Tprkb (EKC/KEOPS complex subunit TPRKB) in Rattus norvegicus

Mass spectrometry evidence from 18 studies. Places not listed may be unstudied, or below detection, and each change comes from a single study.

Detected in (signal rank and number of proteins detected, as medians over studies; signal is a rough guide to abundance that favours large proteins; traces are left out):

PC12 cells  #880 of 2900 (2 studies, 770 to 980)
INS-1E cells  #3000 of 10000 (1 study)
lung  #2800 of 7600 (2 studies, 2200 to 3500)
kidney  #3000 of 6500 (2 studies, 2300 to 3700)
cerebral cortex  #2600 of 3900 (1 study)
heart  #2800 of 4400 (3 studies, 1700 to 3800)
bone marrow mesenchymal stromal cells  #3700 of 7300 (1 study)
Sertoli cells  #2900 of 4400 (1 study)
testis  #3300 of 5600 (1 study)
NR8383 cells  #3500 of 6000 (1 study)
cortical neurons  #3100 of 4700 (1 study)
frontal cortex  #4200 of 6700 (1 study)
neurointermediate lobe of pituitary  #5000 of 7400 (2 studies, 4800 to 5100)

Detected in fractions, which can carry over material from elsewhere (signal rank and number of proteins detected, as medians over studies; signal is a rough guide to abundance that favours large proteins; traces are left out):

INS-1E cells, cytoplasm  #1700 of 6800 (1 study)

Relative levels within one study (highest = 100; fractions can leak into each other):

fractions of INS-1E cells: cytoplasm 100, whole 44, membranes 5, nucleus 3

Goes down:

Tbx18 transduction vs GFP transduction — neonatal rat ventricular myocytes in culture — 1.4× (n=5)

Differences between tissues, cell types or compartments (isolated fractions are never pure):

cytoplasm vs total lysate — Rattus norvegicus INS-1E cells — 1.7× higher (n=3)
membrane fraction vs total lysate — Rattus norvegicus INS-1E cells — 9.5× lower (n=3)
nucleus vs total lysate — Rattus norvegicus INS-1E cells — 16× lower (n=3)
testis vs kidney — Rattus norvegicus — 1.7× lower (n=4)